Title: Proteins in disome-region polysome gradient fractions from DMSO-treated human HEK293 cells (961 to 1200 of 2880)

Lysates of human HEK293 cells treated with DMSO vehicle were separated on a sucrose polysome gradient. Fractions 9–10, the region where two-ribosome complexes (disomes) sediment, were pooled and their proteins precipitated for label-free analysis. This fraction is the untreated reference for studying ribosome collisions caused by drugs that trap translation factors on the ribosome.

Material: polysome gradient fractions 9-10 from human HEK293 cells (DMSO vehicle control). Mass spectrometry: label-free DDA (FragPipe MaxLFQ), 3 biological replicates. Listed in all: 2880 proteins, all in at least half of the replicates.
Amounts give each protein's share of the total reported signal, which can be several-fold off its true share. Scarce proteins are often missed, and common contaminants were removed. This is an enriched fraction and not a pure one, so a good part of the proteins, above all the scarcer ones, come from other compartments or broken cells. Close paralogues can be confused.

ATR (Serine/threonine-protein kinase ATR): 69 ppm; RING1 (E3 ubiquitin-protein ligase RING1): 69 ppm; EIF3K (Eukaryotic translation initiation factor 3 subunit K): 69 ppm; ABCF2 (ATP-binding cassette sub-family F member 2): 69 ppm; PSPC1 (Paraspeckle component 1): 69 ppm; VPS18 (Vacuolar protein sorting-associated protein 18 homolog): 68 ppm; HSPE1 (10 kDa heat shock protein, mitochondrial): 68 ppm; SLC35B2 (Adenosine 3'-phospho 5'-phosphosulfate transporter 1): 68 ppm; NECTIN3-AS1 (Uncharacterized protein NECTIN3-AS1): 68 ppm; DDB1 (DNA damage-binding protein 1): 68 ppm; SLC27A4 (Long-chain fatty acid transport protein 4): 68 ppm; HDGFL2 (Hepatoma-derived growth factor-related protein 2): 68 ppm, found in 2 of 3; SRPRB (Signal recognition particle receptor subunit beta): 68 ppm; PSMB2 (Proteasome subunit beta type-2): 68 ppm.
MAP3K4 (Mitogen-activated protein kinase kinase kinase 4): 67 ppm; ACTR1A (Alpha-centractin): 67 ppm; BTAF1 (TATA-binding protein-associated factor 172): 67 ppm; CLASP1 (CLIP-associating protein 1): 67 ppm; XRCC1 (DNA repair protein XRCC1): 67 ppm; MAP3K20 (Mitogen-activated protein kinase kinase kinase 20): 67 ppm, found in 2 of 3; ABCB10 (ATP-binding cassette sub-family B member 10, mitochondrial): 67 ppm; PSMA7 (Proteasome subunit alpha type-7): 67 ppm; NOP53 (Ribosome biogenesis protein NOP53): 66 ppm; CDC23 (Cell division cycle protein 23 homolog): 66 ppm; NDUFA10 (NADH dehydrogenase [ubiquinone] 1 alpha subcomplex subunit 10, mitochondrial): 66 ppm; NUP42 (Nucleoporin NUP42): 66 ppm; NEURL4 (Neuralized-like protein 4): 66 ppm; TRMU (Mitochondrial tRNA-specific 2-thiouridylase 1): 66 ppm.
SRSF3 (Serine/arginine-rich splicing factor 3): 66 ppm; ANKRD28 (Serine/threonine-protein phosphatase 6 regulatory ankyrin repeat subunit A): 66 ppm; KNTC1 (Kinetochore-associated protein 1): 66 ppm; ALG5 (Dolichyl-phosphate beta-glucosyltransferase): 66 ppm; NEK1 (Serine/threonine-protein kinase Nek1): 66 ppm; SEPTIN2 (Septin-2): 66 ppm; FXR1 (RNA-binding protein FXR1): 66 ppm; LTV1 (Protein LTV1 homolog): 66 ppm; CNOT9 (CCR4-NOT transcription complex subunit 9): 66 ppm; UBE2S (Ubiquitin-conjugating enzyme E2 S): 65 ppm; IPO7 (Importin-7): 65 ppm; CHEK1 (Serine/threonine-protein kinase Chk1): 65 ppm; ELP1 (Elongator complex protein 1): 65 ppm; SNRPD2 (Small nuclear ribonucleoprotein Sm D2): 65 ppm.
MTHFD1L (Monofunctional C1-tetrahydrofolate synthase, mitochondrial): 65 ppm; TRO (Trophinin): 64 ppm; DMD (Dystrophin): 64 ppm; TSPYL1 (Testis-specific Y-encoded-like protein 1): 64 ppm; NBAS (NBAS subunit of NRZ tethering complex): 64 ppm; RPS6KA1 (Ribosomal protein S6 kinase alpha-1): 64 ppm; POLA2 (DNA polymerase alpha subunit B): 64 ppm; MRPS18A (Large ribosomal subunit protein mL66): 64 ppm; TTC27 (Tetratricopeptide repeat protein 27): 64 ppm; PDHX (Pyruvate dehydrogenase protein X component, mitochondrial): 64 ppm; SNRPE (Small nuclear ribonucleoprotein E): 64 ppm; GPI (Glucose-6-phosphate isomerase): 64 ppm; egfp (+1 Frameshifted Enhanced green fluorescent protein): 64 ppm; RADX (RPA-related protein RADX): 63 ppm.
BICRA (BRD4-interacting chromatin-remodeling complex-associated protein): 63 ppm; DLD (Dihydrolipoyl dehydrogenase, mitochondrial): 63 ppm; YME1L1 (ATP-dependent zinc metalloprotease YME1L1): 63 ppm; NDUFS8 (NADH dehydrogenase [ubiquinone] iron-sulfur protein 8, mitochondrial): 63 ppm; RTN4 (Reticulon-4): 63 ppm; NEK7 (Serine/threonine-protein kinase Nek7): 63 ppm; STAG2 (Cohesin subunit SA-2): 63 ppm; SNRPA (U1 small nuclear ribonucleoprotein A): 63 ppm; NKTR (NK-tumor recognition protein): 63 ppm; AP1B1 (AP-1 complex subunit beta-1): 63 ppm; PSMB4 (Proteasome subunit beta type-4): 63 ppm; EIF3M (Eukaryotic translation initiation factor 3 subunit M): 62 ppm; SNTB1 (Beta-1-syntrophin): 62 ppm; TRIP12 (E3 ubiquitin-protein ligase TRIP12): 62 ppm.
UBE2G2 (Ubiquitin-conjugating enzyme E2 G2): 62 ppm; EIF2S1 (Eukaryotic translation initiation factor 2 subunit 1): 62 ppm; EEFSEC (Selenocysteine-specific elongation factor): 62 ppm; EXOC1 (Exocyst complex component 1): 62 ppm; PRKCSH (Glucosidase 2 subunit beta): 62 ppm; VPS4B (Vacuolar protein sorting-associated protein 4B): 62 ppm; TTI1 (TELO2-interacting protein 1 homolog): 62 ppm; ZC3H11A (Zinc finger CCCH domain-containing protein 11A): 62 ppm; LTN1 (E3 ubiquitin-protein ligase listerin): 62 ppm; HS2ST1 (Heparan sulfate 2-O-sulfotransferase 1): 62 ppm; TNPO3 (Transportin-3): 62 ppm; OSBPL3 (Oxysterol-binding protein-related protein 3): 62 ppm; MED24 (Mediator of RNA polymerase II transcription subunit 24): 62 ppm; SET (Protein SET): 62 ppm.
POLE2 (DNA polymerase epsilon subunit 2): 62 ppm; ANXA11 (Annexin A11): 62 ppm; RPTOR (Regulatory-associated protein of mTOR): 62 ppm; WDR12 (Ribosome biogenesis protein WDR12): 61 ppm; MARCKS (Myristoylated alanine-rich C-kinase substrate): 61 ppm; MCM2 (DNA replication licensing factor MCM2): 61 ppm; SLTM (SAFB-like transcription modulator): 61 ppm; MBOAT2 (Membrane-bound glycerophospholipid O-acyltransferase 2): 61 ppm; ANXA2 (Annexin A2): 61 ppm; ANXA7 (Annexin A7): 61 ppm; PYCR3 (Pyrroline-5-carboxylate reductase 3): 60 ppm; GCLM (Glutamate--cysteine ligase regulatory subunit): 60 ppm; GTF3C1 (General transcription factor 3C polypeptide 1): 60 ppm; SRP68 (Signal recognition particle subunit SRP68): 60 ppm.
CHD1 (Chromodomain-helicase-DNA-binding protein 1): 60 ppm; PLRG1 (Pleiotropic regulator 1): 60 ppm; CEBPZ (CCAAT/enhancer-binding protein zeta): 60 ppm; PRPF31 (U4/U6 small nuclear ribonucleoprotein Prp31): 59 ppm; BAG2 (BAG family molecular chaperone regulator 2): 59 ppm; AGPAT1 (1-acyl-sn-glycerol-3-phosphate acyltransferase alpha): 59 ppm; PC (Pyruvate carboxylase, mitochondrial): 59 ppm; STRIP1 (Striatin-interacting protein 1): 59 ppm; CDC40 (Pre-mRNA-processing factor 17): 59 ppm; VIPAS39 (Spermatogenesis-defective protein 39 homolog): 59 ppm; PKP3 (Plakophilin-3): 58 ppm; DLST (Dihydrolipoyllysine-residue succinyltransferase component of 2-oxoglutarate dehydrogenase complex, mitochondrial): 58 ppm; PGD (6-phosphogluconate dehydrogenase, decarboxylating): 58 ppm; KIDINS220 (Kinase D-interacting substrate of 220 kDa): 58 ppm.
HNRNPH2 (Heterogeneous nuclear ribonucleoprotein H2): 58 ppm; INTS1 (Integrator complex subunit 1): 58 ppm; PNPLA6 (Patatin-like phospholipase domain-containing protein 6): 58 ppm; VAPA (Vesicle-associated membrane protein-associated protein A): 58 ppm; SNRPF (Small nuclear ribonucleoprotein F): 58 ppm; FOXK1 (Forkhead box protein K1): 58 ppm; DHX37 (Probable ATP-dependent RNA helicase DHX37): 58 ppm; DKC1 (H/ACA ribonucleoprotein complex subunit DKC1): 57 ppm; PARK7 (Parkinson disease protein 7): 57 ppm; ARL6IP4 (ADP-ribosylation factor-like protein 6-interacting protein 4): 57 ppm; PYGL (Glycogen phosphorylase, liver form): 57 ppm; UBTF (Nucleolar transcription factor 1): 57 ppm; VPS33A (Vacuolar protein sorting-associated protein 33A): 57 ppm; NDUFV3 (NADH dehydrogenase [ubiquinone] flavoprotein 3, mitochondrial): 57 ppm.
EEF1A2 (Elongation factor 1-alpha 2): 57 ppm; PRPF4 (U4/U6 small nuclear ribonucleoprotein Prp4): 57 ppm; TBL2 (Transducin beta-like protein 2): 57 ppm; DDX27 (Probable ATP-dependent RNA helicase DDX27): 57 ppm; INTS5 (Integrator complex subunit 5): 57 ppm; MRE11 (Double-strand break repair protein MRE11): 56 ppm; NUP210 (Nuclear pore membrane glycoprotein 210): 56 ppm; CAPZA1 (F-actin-capping protein subunit alpha-1): 56 ppm; TFRC (Transferrin receptor protein 1): 56 ppm; KMT2A (Histone-lysine N-methyltransferase 2A): 56 ppm; PDIA6 (Protein disulfide-isomerase A6): 56 ppm; SMARCAD1 (SWI/SNF-related matrix-associated actin-dependent regulator of chromatin subfamily A containing DEAD/H box 1): 56 ppm; RBFOX2 (RNA binding protein fox-1 homolog 2): 56 ppm; TMEM209 (Transmembrane protein 209): 56 ppm.
PHKB (Phosphorylase b kinase regulatory subunit beta): 56 ppm; RIOK2 (Serine/threonine-protein kinase RIO2): 56 ppm; PTPN13 (Tyrosine-protein phosphatase non-receptor type 13): 56 ppm; CTR9 (RNA polymerase-associated protein CTR9 homolog): 56 ppm; FEN1 (Flap endonuclease 1): 56 ppm; ADNP (Activity-dependent neuroprotector homeobox protein): 56 ppm; RER1 (Protein RER1): 56 ppm; TBCD (Tubulin-specific chaperone D): 56 ppm; ORC2 (Origin recognition complex subunit 2): 56 ppm; PSMD8 (26S proteasome non-ATPase regulatory subunit 8): 56 ppm; PRKAG1 (5'-AMP-activated protein kinase subunit gamma-1): 56 ppm; ERH (Enhancer of rudimentary homolog): 55 ppm; ESYT1 (Extended synaptotagmin-1): 55 ppm; ASCC2 (Activating signal cointegrator 1 complex subunit 2): 55 ppm.
DNAJB11 (DnaJ homolog subfamily B member 11): 55 ppm; EIF2S2 (Eukaryotic translation initiation factor 2 subunit 2): 55 ppm; PPP6R1 (Serine/threonine-protein phosphatase 6 regulatory subunit 1): 55 ppm; FLNB (Filamin-B): 55 ppm; DTWD2 (tRNA-uridine aminocarboxypropyltransferase 2): 55 ppm; ORC1 (Origin recognition complex subunit 1): 55 ppm; CDKN2AIP (CDKN2A-interacting protein): 54 ppm; RAB7A (Ras-related protein Rab-7a): 54 ppm; RAB1C (Putative Ras-related protein Rab-1C): 54 ppm; BZW1 (eIF5-mimic protein 2): 54 ppm; INO80 (Chromatin-remodeling ATPase INO80): 54 ppm; CAMK2B (Calcium/calmodulin-dependent protein kinase type II subunit beta): 54 ppm; CLPTM1 (Putative lipid scramblase CLPTM1): 54 ppm; ANAPC1 (Anaphase-promoting complex subunit 1): 54 ppm.
CNOT10 (CCR4-NOT transcription complex subunit 10): 54 ppm; PHKA1 (Phosphorylase b kinase regulatory subunit alpha, skeletal muscle isoform): 53 ppm; PPP2R1A (Serine/threonine-protein phosphatase 2A 65 kDa regulatory subunit A alpha isoform): 53 ppm; PPAN (Suppressor of SWI4 1 homolog): 53 ppm; EIF4H (Eukaryotic translation initiation factor 4H): 53 ppm; VPS26A (Vacuolar protein sorting-associated protein 26A): 53 ppm; VRK1 (Serine/threonine-protein kinase VRK1): 53 ppm; POP1 (Ribonucleases P/MRP protein subunit POP1): 53 ppm; EIF2AK2 (Interferon-induced, double-stranded RNA-activated protein kinase): 53 ppm; BZW2 (eIF5-mimic protein 1): 53 ppm; NOP58 (Nucleolar protein 58): 53 ppm; GTF2H4 (General transcription factor IIH subunit 4): 52 ppm; CCDC47 (PAT complex subunit CCDC47): 52 ppm; PODXL2 (Podocalyxin-like protein 2): 52 ppm.
FYTTD1 (UAP56-interacting factor): 52 ppm; ATP13A1 (Endoplasmic reticulum transmembrane helix translocase): 52 ppm; PCBP3 (Poly(rC)-binding protein 3): 52 ppm; HTT (Huntingtin): 52 ppm; PUF60 (Poly(U)-binding-splicing factor PUF60): 52 ppm; AURKA (Aurora kinase A): 52 ppm; HADHA (Trifunctional enzyme subunit alpha, mitochondrial): 52 ppm; PTGES3 (Prostaglandin E synthase 3): 52 ppm; MIOS (GATOR2 complex protein MIOS): 52 ppm; ELOVL1 (Very long chain fatty acid elongase 1): 52 ppm; GOLGB1 (Golgin subfamily B member 1): 52 ppm; XPOT (Exportin-T): 52 ppm; FIP1L1 (Pre-mRNA 3'-end-processing factor FIP1): 52 ppm; DHRS7B (Dehydrogenase/reductase SDR family member 7B): 52 ppm.
PUS1 (Pseudouridylate synthase 1 homolog): 52 ppm; SNIP1 (Smad nuclear-interacting protein 1): 51 ppm; BTF3 (Transcription factor BTF3): 51 ppm; DERL2 (Derlin-2): 51 ppm; PI4KA (Phosphatidylinositol 4-kinase alpha): 51 ppm; DYNC2H1 (Cytoplasmic dynein 2 heavy chain 1): 51 ppm; XAB2 (Pre-mRNA-splicing factor SYF1): 51 ppm; DHX15 (ATP-dependent RNA helicase DHX15): 51 ppm; ZC3HAV1 (Zinc finger CCCH-type antiviral protein 1): 51 ppm; SYNCRIP (Heterogeneous nuclear ribonucleoprotein Q): 51 ppm; BRD2 (Bromodomain-containing protein 2): 51 ppm; TBC1D4 (TBC1 domain family member 4): 51 ppm; TTC21B (Tetratricopeptide repeat protein 21B): 51 ppm; RPS6KA3 (Ribosomal protein S6 kinase alpha-3): 51 ppm.
ATAD5 (ATPase family AAA domain-containing protein 5): 51 ppm; TUBB3 (Tubulin beta-3 chain): 51 ppm; AGPAT5 (1-acyl-sn-glycerol-3-phosphate acyltransferase epsilon): 51 ppm; H3C1 (Histone H3.1): 51 ppm; RAD21 (Double-strand-break repair protein rad21 homolog): 51 ppm; IGF2BP2 (Insulin-like growth factor 2 mRNA-binding protein 2): 51 ppm; G3BP2 (Ras GTPase-activating protein-binding protein 2): 51 ppm; TNKS1BP1 (182 kDa tankyrase-1-binding protein): 50 ppm; SACS (Sacsin): 50 ppm; ERAL1 (GTPase Era, mitochondrial): 50 ppm; PNO1 (RNA-binding protein PNO1): 50 ppm; EHMT2 (Histone-lysine N-methyltransferase EHMT2): 50 ppm; PRMT5 (Protein arginine N-methyltransferase 5): 50 ppm; CTCF (Transcriptional repressor CTCF): 50 ppm.
ATP5MG (ATP synthase F(0) complex subunit g, mitochondrial): 50 ppm; HDAC1 (Histone deacetylase 1): 50 ppm; HERC1 (Probable E3 ubiquitin-protein ligase HERC1): 50 ppm; NRDE2 (Nuclear exosome regulator NRDE2): 50 ppm; EXOC8 (Exocyst complex component 8): 50 ppm; RAB2A (Ras-related protein Rab-2A): 50 ppm; RRS1 (Ribosome biogenesis regulatory protein homolog): 50 ppm; MRPS34 (Small ribosomal subunit protein mS34): 50 ppm; AGO2 (Protein argonaute-2): 49 ppm; IPO11 (Importin-11): 49 ppm; POM121 (Nuclear envelope pore membrane protein POM 121): 49 ppm; GK (Glycerol kinase): 49 ppm; GNAS (Guanine nucleotide-binding protein G(s) subunit alpha isoforms short): 49 ppm; ARAF (Serine/threonine-protein kinase A-Raf): 49 ppm.
ACLY (ATP-citrate synthase): 49 ppm; PTDSS1 (Phosphatidylserine synthase 1): 49 ppm.